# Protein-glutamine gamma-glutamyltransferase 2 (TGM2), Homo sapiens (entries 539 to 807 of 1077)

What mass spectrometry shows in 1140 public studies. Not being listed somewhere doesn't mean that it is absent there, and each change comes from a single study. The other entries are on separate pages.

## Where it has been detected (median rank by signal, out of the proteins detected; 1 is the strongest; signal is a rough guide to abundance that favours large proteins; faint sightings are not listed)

• B cells	#1900 of 4900 (2 studies, 300 to 3600)
• HFFF-TERT fibroblasts (Homo sapiens with human cytomegalovirus)	#2100 of 5800 (1 study)
• CD34+ bone marrow cells	#1800 of 4100 (1 study)
• sensorimotor cortex	#1600 of 3200 (1 study)
• frontal lobe	#1600 of 3000 (1 study)
• granulosa cells	#1800 of 4000 (4 studies, 680 to 1900)
• white matter	#1700 of 3600 (3 studies, 1200 to 2500)
• cervical squamous cell carcinoma cells	#2300 of 6300 (1 study)
• BLM cells	#2600 of 7700 (1 study)
• NALM-6 cells	#2700 of 8100 (1 study)
• WPMY-1 cells	#1600 of 3100 (1 study)
• cerebellum	#1800 of 3700 (4 studies, 1200 to 2600)
• osteosarcoma cells	#2500 of 7100 (1 study)
• cerebral cortex	#2200 of 5500 (4 studies, 1800 to 3000)
• monocytes	#1600 of 3000 (1 study)
• SQ20B cells	#1800 of 3200 (1 study)
• HMC3 cells	#2800 of 8100 (2 studies, 1400 to 4200)
• HCT116 cells	#2700 of 7200 (13 studies, middle half 2200 to 3800)
• H1688 cells	#1500 of 2200 (1 study)
• Huh-7 Lunet cells	#1600 of 2700 (1 study)
• NCI-H23 cells	#2300 of 5400 (2 studies, 1200 to 3500)
• MCF7 and T47D cells	#2700 of 7400 (1 study)
• Huh7 xenograft tumor (Homo sapiens with Mus musculus)	#2100 of 4400 (1 study)
• UPMM3 cells	#1800 of 3200 (1 study)
• glioblastoma tumor	#1800 of 3100 (1 study)
• LX-2 cells	#2800 of 7300 (2 studies, 2000 to 3700)
• 293T cells (Homo sapiens with Severe acute respiratory syndrome coronavirus 2)	#2900 of 7600 (1 study)
• 293T cells	#2900 of 7600 (1 study)
• colon goblet cells	#2700 of 6800 (1 study)
• DAOY cells	#2600 of 5900 (2 studies, 2400 to 2700)
• MDA-MB-415 cells	#2100 of 4000 (1 study)
• jejunal enteroids	#2800 of 6700 (1 study)
• frontal cortex	#2200 of 4100 (3 studies, 1400 to 2200)
• temporal cortex	#2500 of 5300 (1 study)
• Hs 578T cells	#2600 of 5800 (1 study)
• pancreatic duct-like organoids	#2100 of 3900 (1 study)
• CuFi-5 cells	#2100 of 3700 (1 study)
• cortical organoids	#2100 of 3400 (1 study)
• embryonic stem cells	#3400 of 9000 (1 study)
• parietal cortex	#2200 of 3700 (1 study)
• BT-20 cells	#3300 of 8100 (1 study)
• Ewing sarcoma cells	#3100 of 7300 (1 study)
• NIH:OVCAR-3 cells	#2600 of 4900 (1 study)
• midbrain organoids	#3100 of 6300 (1 study)
• glioblastoma stem cells	#2300 of 3400 (1 study)
• Purkinje cells	#2300 of 3400 (1 study)
• U251 cells	#2900 of 5400 (1 study)
• epidermis of skin equivalent	#2400 of 3700 (1 study)
• CHME3 cells	#2500 of 3800 (1 study)
• SW620 cells	#3400 of 6800 (2 studies, 3300 to 3500)
• IGROV1 cells	#3000 of 5200 (1 study)
• peripheral blood leukemia cells	#3100 of 5500 (1 study)
• peripheral blood AML blasts	#3200 of 5500 (1 study)
• organotypic epidermis	#3500 of 6700 (1 study)
• KBM-7 cells	#3800 of 7500 (1 study)
• patient-derived tumoroids	#3600 of 6600 (1 study)
• HMy2.C1R cells	#4000 of 7700 (1 study)
• LS1034 cells	#4200 of 7900 (1 study)
• mammary xenograft tumor (Homo sapiens with Mus musculus)	#4500 of 8300 (1 study)
• HEK293T cells	#4600 of 8300 (4 studies, 3800 to 5500)
• induced pluripotent stem cells	#5000 of 9600 (1 study)
• AML cells	#4000 of 6000 (1 study)
• cerebral organoids	#4400 of 6900 (2 studies, 3700 to 5000)
• colon cancer cells	#4100 of 6100 (1 study)
• MDA-MB-468 cells	#4400 of 7000 (2 studies, 2000 to 6900)
• MV4-11 cells	#4900 of 8400 (2 studies, 4300 to 5400)
• HaCaT cells	#5000 of 9000 (2 studies, 4700 to 5400)
• MCF10A cells	#4700 of 7300 (3 studies, 730 to 4900)
• Merkel cell carcinoma xenograft tumor (Homo sapiens with Mus musculus)	#5700 of 11000 (1 study)
• SK-MEL-28 cells	#5800 of 11000 (1 study)
• 1BR3-hTERT cells	#4800 of 7400 (1 study)
• leukemic stem/progenitor cells	#5000 of 7800 (1 study)
• HEK293 cells	#5700 of 9000 (3 studies, 4600 to 7200)
• SK-N-BE(2) cells	#5300 of 7600 (1 study)
• trophectoderm-like cells	#5900 of 8600 (1 study)
• T-REx-293 cells	#6200 of 8900 (1 study)

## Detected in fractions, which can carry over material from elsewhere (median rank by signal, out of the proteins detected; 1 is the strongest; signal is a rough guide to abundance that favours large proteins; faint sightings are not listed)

• Capan-2 cells, culture medium	#2 of 560 (1 study)
• iPSC-derived cardiac fibroblast matrix, decellularized extracellular matrix	#10 of 5700 (1 study)
• engineered vascular tissue, ECM-enriched extract (guanidine)	#14 of 7800 (1 study)
• pancreatic cancer cell lines, nucleus	#9 of 2800 (1 study)
• lung, insoluble fraction	#7 of 1400 (1 study)
• pancreatic cancer cell lines, cell surface	#12 of 3600 (1 study)
• RPE-1 cells, cell-derived extracellular matrix	#8 of 1200 (1 study)
• HUVEC, extracellular matrix deposit	#11 of 1700 (1 study)
• cerebral cortex, microvessels	#32 of 6100 (1 study)
• lung fibroblasts, extracellular matrix	#16 of 850 (1 study)
• RPE1 cells, chromatin	#67 of 4600 (1 study)
• brain microvessels, microvessels	#40 of 1600 (1 study)
• placenta, extracellular matrix	#33 of 1100 (1 study)
• MDA-MB-231 cells, cytosol	#73 of 4200 (1 study)
• 16HBE14o- cells, extracellular vesicles	#33 of 830 (1 study)
• NCI-H358 cells in decellularized lung scaffold, extracellular matrix extract (Homo sapiens with Rattus norvegicus)	#64 of 3000 (1 study)
• cerebellum, extracellular matrix	#27 of 390 (1 study)
• lung scaffold, decellularized extracellular matrix	#32 of 480 (1 study)
• 16HBE14o- cells, microvesicles	#91 of 3800 (1 study)
• prefrontal cortex, extracellular matrix	#28 of 350 (1 study)
• endothelial cells, soluble fraction	#35 of 530 (1 study)
• bronchoalveolar lavage fluid, depleted of abundant proteins	#70 of 1700 (1 study)
• brain tumor, extracellular matrix	#32 of 340 (1 study)
• vascular smooth muscle cells, extracellular matrix	#38 of 480 (1 study)
• brain microvascular endothelial cells, extracellular vesicles	#70 of 1500 (3 studies, 56 to 75)
• trophectoderm stem cells, cell surface	#60 of 1000 (1 study)
• liver, RIPA-insoluble fraction	#76 of 1600 (1 study)
• lung cancer cell lines, culture medium	#130 of 4100 (1 study)
• placental mesenchymal stromal cells, extracellular vesicles	#58 of 880 (1 study)
• glomerulus, extracellular matrix-enriched fraction	#66 of 1100 (1 study)
• lung, soluble fraction	#98 of 2300 (1 study)
• A549 cells, cytosol (Homo sapiens with Influenza A virus)	#32 of 240 (1 study)
• fimbria, extracellular matrix-enriched fraction	#22 of 110 (1 study)
• fallopian tube, extracellular matrix-enriched fraction	#23 of 120 (1 study)
• trophectoderm stem cells, extracellular vesicles	#99 of 2300 (1 study)
• hippocampus, extracellular matrix	#47 of 500 (1 study)
• aorta, anion exchange late peak	#76 of 1200 (1 study)
• aorta, anion exchange early peak	#76 of 1200 (1 study)
• pancreatic cancer cell lines, culture medium	#120 of 2900 (2 studies, 10 to 230)
• omentum, extracellular matrix	#61 of 730 (1 study)
• lung microvascular endothelial cells, culture medium	#39 of 300 (1 study)
• A549 cells, cytosol	#33 of 210 (1 study)
• H1299 cells, extracellular vesicles	#60 of 640 (1 study)
• lung, extracellular vesicles	#100 of 1800 (1 study)
• bronchial epithelial cells, mucus	#150 of 4000 (1 study)
• 16HBE14o- cells, microvesicles (Homo sapiens with Mycobacteroides abscessus)	#170 of 4500 (1 study)
• engineered vascular tissue, soluble extract	#230 of 8100 (1 study)
• left ventricle, extracellular matrix	#35 of 190 (1 study)
• SW480 cells, culture medium	#180 of 5100 (1 study)
• BxPC-3 cells, extracellular vesicles (Homo sapiens with Rattus norvegicus)	#82 of 960 (1 study)
• lung, extracellular matrix	#48 of 320 (1 study)
• umbilical vein endothelial cells, mitochondria	#150 of 2900 (1 study)
• umbilical vein endothelial cells, mitochondria (Homo sapiens with Acinetobacter baumannii)	#140 of 2600 (1 study)
• umbilical cord mesenchymal stem cells, extracellular vesicles	#31 of 120 (1 study)
• MDA-MB-231 cells, extracellular vesicles	#120 of 1900 (5 studies, 82 to 190)
• brain microvascular endothelial cells, extracellular vesicles (Homo sapiens with Escherichia coli)	#110 of 1200 (1 study)
• breast, extracellular matrix	#71 of 540 (1 study)
• RPE1 cells, DNA-protein cross-links	#140 of 2200 (1 study)
• SW1573 cells, culture medium	#97 of 970 (1 study)
• placenta, culture medium	#60 of 360 (1 study)
• HUVEC, extracellular vesicles (Homo sapiens with Zika virus)	#81 of 660 (1 study)
• MDA-MB-231 cells, culture medium	#150 of 2300 (4 studies, 140 to 520)
• fibroblasts, cytosol	#250 of 6100 (1 study)
• amniotic fluid, extracellular vesicles	#190 of 3400 (3 studies, 120 to 340)
• endothelial cells, extracellular vesicles	#110 of 1100 (1 study)
• fibroblasts, cytosol (Homo sapiens with Murine respirovirus)	#250 of 5900 (1 study)
• aorta, whole extract	#120 of 1200 (1 study)
• liver, low-speed pellet	#200 of 3600 (1 study)
• monocyte-derived macrophages, culture medium	#100 of 930 (1 study)
• MDA-MB-231 cells, sheddome supernatant	#160 of 2100 (1 study)
• ascites, extracellular vesicles	#130 of 1500 (1 study)
• aortic valve, core matrisome extract	#96 of 740 (1 study)
• H1650 cells, culture medium	#99 of 730 (1 study)
• aorta, heparin cation exchange peak	#160 of 1900 (1 study)
• HIPEC cells, extracellular vesicles	#180 of 2200 (1 study)
• H2228 cells, culture medium	#140 of 1300 (1 study)
• ovary, extracellular matrix-enriched fraction	#57 of 220 (1 study)
• red blood cells, membranes	#130 of 1100 (1 study)
• IMR-90 cells, lysosomes	#140 of 1300 (1 study)
• kidney tubulointerstitium, extracellular matrix-enriched fraction	#150 of 1500 (1 study)
• podocytes, integrin adhesion complexes	#71 of 320 (1 study)
• virions (Human betaherpesvirus 5 with Homo sapiens)	#200 of 2300 (2 studies, 55 to 340)
• IMR-90 cells, insoluble fraction	#350 of 7300 (1 study)
• A549 cells, early endosomes (Homo sapiens with Influenza A virus)	#350 of 7400 (1 study)
• mammary epithelial cells, ribosomes	#120 of 880 (1 study)
• OVCAR-8 cells, cell surface	#150 of 1300 (1 study)
• dermal fibroblasts, extracellular matrix	#160 of 1400 (1 study)
• cancer-associated fibroblasts, culture medium	#280 of 4100 (1 study)
• trophectoderm stem cells, nanovesicles	#200 of 2100 (1 study)
• hippocampus, lysis buffer extract	#280 of 4300 (1 study)
• parietal cortex, extracellular matrix	#110 of 590 (1 study)
• HIPEC cells, extracellular vesicles (Homo sapiens with Human betaherpesvirus 5)	#220 of 2300 (1 study)
• A549 cells, late endosomes (Homo sapiens with Influenza A virus)	#380 of 7200 (1 study)
• brain, extracellular matrix	#160 of 1200 (1 study)
• nasal epithelial cells, mucus	#300 of 4000 (1 study)
• appendix, lysosome-enriched fraction	#220 of 2100 (1 study)
• T24 cells, extracellular matrix	#140 of 880 (1 study)
• cerebral cortex, sarkosyl-insoluble fraction	#210 of 1800 (1 study)
• BxPC-3 cells, extracellular vesicles	#290 of 3600 (2 studies, 97 to 490)
• retina, lysis buffer extract	#330 of 4400 (1 study)
• MEG-01 cells, secretome	#240 of 2300 (1 study)
• carotid atherosclerotic plaque, extracellular vesicles	#160 of 980 (2 studies, 130 to 180)
• pancreatic ductal adenocarcinoma cells, secretome	#280 of 3100 (1 study)
• BEAS-2B cells, cytoplasm	#320 of 3800 (1 study)
• hemodialysis filter membrane eluate, eluate	#170 of 1000 (1 study)
• aortic valve, extracellular vesicles	#160 of 900 (1 study)
• BxPC-3 cells, culture medium	#260 of 2600 (1 study)
• SiHa cells, cytoplasm	#250 of 2200 (1 study)
• amniotic epithelial cells, culture medium	#160 of 890 (1 study)
• PANC-1 cells, extracellular vesicles	#280 of 2500 (1 study)
• HT-1197 cells, amyloid fraction	#220 of 1500 (1 study)
• hTERT-RPE1 cells, culture medium	#140 of 540 (1 study)
• colorectal cancer cell lines, culture medium	#390 of 4100 (1 study)
• BJ fibroblasts, protein aggregates	#240 of 1500 (1 study)
• RKO cells, culture medium	#320 of 2200 (1 study)
• HUVEC, culture medium	#380 of 3100 (1 study)
• MIA PaCa-2 cells, culture medium	#350 of 2600 (2 studies, 310 to 390)
• brain, sarkosyl-insoluble fraction	#340 of 2500 (1 study)
• iPSC-derived cardiomyocytes, culture medium	#300 of 1500 (1 study)
• K562 cells, NP-40-soluble fraction	#570 of 5400 (1 study)
• PC-3 cells, extracellular vesicles	#370 of 2300 (2 studies, 240 to 500)
• 3D bone model, culture medium	#380 of 2300 (1 study)
• vascular smooth muscle cells, extracellular vesicles	#390 of 2300 (2 studies, 130 to 650)
• cardiac progenitor cells, extracellular vesicles	#260 of 1100 (1 study)
• hippocampus, RIPA buffer extract	#550 of 4200 (1 study)
• fibroblasts, culture medium	#360 of 1700 (1 study)
• HBEC34-KT cells, culture medium	#610 of 5000 (1 study)
• foreskin fibroblasts, cytoplasm	#660 of 5900 (1 study)
• liver, RIPA-soluble fraction	#430 of 2200 (1 study)
• SK-OV-3 cells, extracellular vesicles	#310 of 1200 (1 study)
• retina, RIPA buffer extract	#620 of 4600 (1 study)
• angular gyrus, sarkosyl-insoluble fraction	#870 of 7500 (1 study)
• liver, microsomes	#690 of 3800 (1 study)
• HF-TERT fibroblasts, cell surface (Homo sapiens with human cytomegalovirus)	#460 of 1700 (1 study)
• urine, extracellular vesicles	#470 of 1700 (2 studies, 420 to 510)
• Huh7 cells, cytoplasm	#870 of 5700 (1 study)
• glioblastoma cells, mitochondria-associated membranes	#1000 of 7500 (1 study)
• MDA-MB-231 cells, nucleus	#840 of 4600 (1 study)
• MDA-MB-231 cells, membranes	#820 of 4300 (1 study)
• frontal cortex, sarkosyl-insoluble fraction	#590 of 2100 (1 study)
• Caco-2 cells, culture medium	#580 of 2000 (1 study)
• glomerulus, cellular fraction	#670 of 2300 (1 study)
• NCI-H358 tumoroids, extracellular matrix extract	#710 of 2500 (1 study)
• IMR-90 cells, soluble fraction	#1200 of 7100 (1 study)
• BEAS-2B cells, nucleus	#970 of 3600 (1 study)
• U2OS cells, mitochondrial membranes	#1000 of 3600 (1 study)
• foreskin fibroblasts, nucleus	#1300 of 4500 (1 study)
• fibroblasts, organelles	#1800 of 6700 (1 study)
• fibroblasts, organelles (Homo sapiens with Murine respirovirus)	#1800 of 6700 (1 study)

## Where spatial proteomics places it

• cytosol	U2OS cells, NCI-H1568 cells, HFFF2 cells, HEK293 cells, SGBS adipocytes, CFBE41o- cells, A549 cells
• dense cytosol	MRC-5 cells, fibroblasts

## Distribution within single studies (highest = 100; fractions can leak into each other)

• pleura cancer cell lines 100, thyroid cancer cells 63, kidney cancer cell lines 39, pancreas cancer cell lines 32, down to soft tissue cancer cell lines 2
• ABC-1 cells 100, RERF-LC-KJ cells 72, PC-3 cells 12
• HBMEC/ciB cells plasma membrane 100, HBMEC/ciB cells crude membranes 95, hCMEC/D3 cells plasma membrane 33, hCMEC/D3 cells crude membranes 26
• HCC1937 cells 100, BT-549 cells 28, HCC1954 cells 19, HCC1187 cells 14, down to LCC2 cells 8
• HCC38 cells 100, SUM149PT cells 48, BT-20 cells 22, MCF7 cells 18, down to MDA-MB-157 cells 10
• MDA-MB-231 cells 100, HCC1937 cells 31, BT-549 cells 19, SUM185PE cells 12, down to HCC2157 cells 11
• SCC61 cells 100, SQ20B cells 3, JSQ-3 cells 1
• foreskin fibroblasts 100, embryoid bodies 37, induced pluripotent stem cells 10
• HT-29 cells 100, induced pluripotent stem cells 10, RKO cells 6
• foreskin fibroblasts 100, embryoid bodies 61, embryonic stem cells 27
• foreskin fibroblasts 100, embryoid bodies 44, embryonic stem cells 17
• HCC1937 cells 100, MDA-MB-415 cells 8, T47D cells 4, MCF7 cells 1, down to BT-20 cells 1
• SET-2 cells 100, UT-7 cells 89, HEL92.1.7 cells 28, KG-1 cells 1, down to RS4;11 cells 1
• RPMI-7951 cells 100, A375 cells 13, SH-4 cells 6, G-361 cells 5, down to SK-MEL-1 cells 1
• COG-LL-356h cells 100, TALL-104 cells 98, LC4-1 cells 63, CCRF-SB cells 58, down to MOLT-4 cells 1
• SU.86.86 cells 100
• PL45 cells 100, AsPC-1 cells 42, Hs 766T cells 31, MIA PaCa-2 cells 20
• 2102Ep cells 100, foreskin fibroblasts 86
• HUVEC 100, iPSC-derived endothelial cells 93, induced pluripotent stem cells 1
• fractions of trophectoderm stem cells: extracellular vesicles 100, whole 60, nanovesicles 39
• SK-N-AS cells 100, Jurkat cells 15, HEK293T cells 8, CAL-33 cells 3
• white adipose tissue 100, stromal vascular fraction 78, adipocytes 10
• RPE1 cells 100, U2OS cells 21, HCT116 cells 3, HEK293T cells 1
• SNU-182 cells 100, PLC/PRF/5 cells 70, SNU-387 cells 34, HuH-1 cells 17, down to HLF cells 2
• NCI-H2030 cells 100, A431 cells 36, K562 cells 33, SK-MEL-147 cells 24, down to MCF7 cells 4
• SW1990 cells 100, AsPC-1 cells 44, Panc 10.05 cells 35, MIA PaCa-2 cells 11, down to PANC-1 cells 8
• A549 cells 100, GAMG cells 26, HepG2 cells 16, U2OS cells 8, down to Jurkat cells 1
• SNU-182 cells 100, PLC/PRF/5 cells 70, SNU-387 cells 34, PH5CH-LTm cells 26, down to HLF cells 2
• NCI-H1437 cells culture medium 100, NCI-H23 cells culture medium 52, NCI-H1975 cells culture medium 25
• astrocytes 100, GIN28 cells 15, GIN31 cells 13, GIN8 cells 8
• astrocytes membranes 100, GIN31 cells membranes 29, GIN28 cells membranes 15, GIN8 cells membranes 12
• PANC-1 cells 100, PANC-1 and stellate cell co-culture 94, pancreatic stellate cells 40
• CaOV3 cells 100, OVSAHO cells 70, ES-2 cells 64, JHOC-5 cells 56, down to IGROV1 cells 1
• red blood cells 100, reticulocytes 58, bone marrow reticulocytes 37
• gastric tumor stroma 100, gastric tumor tissue 94, gastric tumor tissue immune cells 18
• MOLM-16 cells 100, K562 cells 9, NOMO-1 cells 1
• MDA-MB-231 cells 100, BT-549 cells 6, MCF10A cells 1
• fractions of aorta: anion exchange early peak 100, anion exchange late peak 68, whole extract 48
• fractions of MDA-MB-231 cells: blebbisomes 100, small extracellular vesicles 83, motile vesicles 77, large extracellular vesicles 35

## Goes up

• BRAF-inhibitor-resistant human A375R melanoma cells selected with PLX4032 vs human A375 melanoma cells | BRAF-inhibitor-resistant A375R vs parental A375, both DMSO-treated | 5x (n=4)
• human A549 cells expressing doxycycline-induced V5-tagged proteins | IFNα (500 U/ml, 16 h) vs no IFNα, in V5-EGFP expressing cells | 1.8x (n=3)
• human A549 lung adenocarcinoma cells | bleomycin (60 ug/mL, 72 h) vs DMSO control | 1.6x (n=5)